Human THP-1 lysate proteins captured by cap0 versus 5'-hydroxyl single-stranded RNA

A synthetic single-stranded RNA matching the 5' end of a coronavirus genome was given a cap0 structure, a 7-methylguanosine cap without 2'-O-methylation of the first nucleotide. It was compared with a matching RNA carrying a 5' hydroxyl, both bound to beads and incubated with lysate from human THP-1 monocytic cells. Host mRNAs carry the additional 2'-O-methylation (cap1), and cap0 RNA is recognised by the antiviral protein IFIT1.

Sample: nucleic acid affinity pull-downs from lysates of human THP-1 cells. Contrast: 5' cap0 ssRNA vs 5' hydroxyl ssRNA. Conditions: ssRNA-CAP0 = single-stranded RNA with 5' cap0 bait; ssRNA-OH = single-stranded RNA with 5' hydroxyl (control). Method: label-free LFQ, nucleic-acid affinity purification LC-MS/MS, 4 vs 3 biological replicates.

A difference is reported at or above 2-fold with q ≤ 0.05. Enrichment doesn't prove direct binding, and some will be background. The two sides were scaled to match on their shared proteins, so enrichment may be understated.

Of 408 proteins compared, 49 were enriched.

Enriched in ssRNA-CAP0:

| Symbol | Protein | Fold change |
| --- | --- | --- |
| NELFE | Negative elongation factor E | 3500x |
| NCBP1 | Nuclear cap-binding protein subunit 1 | 3500x |
| NCBP2 | Nuclear cap-binding protein subunit 2 | 2300x |
| CMTR1 | Cap-specific mRNA (nucleoside-2'-O-)-methyltransferase 1 | 2100x |
| DHX15 | ATP-dependent RNA helicase DHX15 | 1600x |
| EIF4E | Eukaryotic translation initiation factor 4E | 940x |
| KPNA3 | Importin subunit alpha-4 | 630x |
| NELFB | Negative elongation factor B | 580x |
| IFIT1 | Antiviral innate immune response effector IFIT1 | 490x |
| KPNA2 | Importin subunit alpha-1 | 450x |
| IFIT3 | Interferon-induced protein with tetratricopeptide repeats 3 | 280x |
| EIF4G1 | Eukaryotic translation initiation factor 4 gamma 1 | 190x |
| LARP1 | La-related protein 1 | 79x |
| PABPC4 | Polyadenylate-binding protein 4 | 48x |
| TDRD7 | Tudor domain-containing protein 7 | 44x |
| PABPC1 | Polyadenylate-binding protein 1 | 39x |
| SRRT | Serrate RNA effector molecule homolog | 29x |
| EIF4EBP1 | Eukaryotic translation initiation factor 4E-binding protein 1 | 27x |
| ELAVL1 | ELAV-like protein 1 | 26x |
| SMN1 | Survival motor neuron protein | 22x |
| RBM8A | RNA-binding protein 8A | 20x |
| SRSF1 | Serine/arginine-rich splicing factor 1 | 9.6x |
| EIF4A3 | Eukaryotic initiation factor 4A-III | 7.7x |
| MSI2 | RNA-binding protein Musashi homolog 2 | 4.4x |
| MRPL49 | Large ribosomal subunit protein mL49 | 3.1x |
| HNRNPD | Heterogeneous nuclear ribonucleoprotein D0 | 3.1x |
| MAGOH/MAGOHB | Protein mago nashi homolog | 2.8x |
| TXN | Thioredoxin | 2.5x |
| RBMS1 | RNA-binding motif, single-stranded-interacting protein 1 | 2.1x |
| EIF3L | Eukaryotic translation initiation factor 3 subunit L | 2.1x |
| EIF3F | Eukaryotic translation initiation factor 3 subunit F | 2.1x |
| RPS20 | Small ribosomal subunit protein uS10 | 2x |

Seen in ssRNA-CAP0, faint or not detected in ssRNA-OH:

| Gene | Description | Replicates detected |
| --- | --- | --- |
| NCBP3 | Nuclear cap-binding protein subunit 3 | 4/4 |
| C8orf88 | Uncharacterized protein C8orf88 | 4/4 |
| PHAX | Phosphorylated adapter RNA export protein | 4/4 |
| PARN | Poly(A)-specific ribonuclease PARN | 4/4 |
| KPNA4 | Importin subunit alpha-3 | 4/4 |
| NELFCD | Negative elongation factor C/D | 4/4 |
| IFIT5 | Interferon-induced protein with tetratricopeptide repeats 5 | 4/4 |
| DDX20 | Probable ATP-dependent RNA helicase DDX20 | 4/4 |
| EIF4E2 | Eukaryotic translation initiation factor 4E type 2 | 4/4 |
| MRPL57 | Large ribosomal subunit protein mL63 | 4/4 |
| GIGYF2 | GRB10-interacting GYF protein 2 | 4/4 |
| ATAD3A | ATPase family AAA domain-containing protein 3A | 4/4 |
| GEMIN4 | Gem-associated protein 4 | 4/4 |
| ANGEL1 | Protein angel homolog 1 | 4/4 |
| UBE4B | Ubiquitin conjugation factor E4 B | 4/4 |
| APOBEC3C | DNA dC->dU-editing enzyme APOBEC-3C | 4/4 |
| NELFA | Negative elongation factor A | 4/4 |

Cap-binding machinery is strongly enriched: the nuclear cap-binding complex with NELF, PHAX and importin-α, and the cytoplasmic EIF4E–EIF4G1 complex with the EIF4E-binding protein EIF4EBP1 and the cap-binding homologue EIF4E2. The cap methyltransferase CMTR1, which converts cap0 to cap1, and IFIT1, IFIT3 and IFIT5 are also enriched, as is LARP1, which can bind the cap directly. Cytoplasmic poly(A)-binding proteins and exon junction complex components (EIF4A3, RBM8A, MAGOH) likely come along as partners of cap-bound complexes.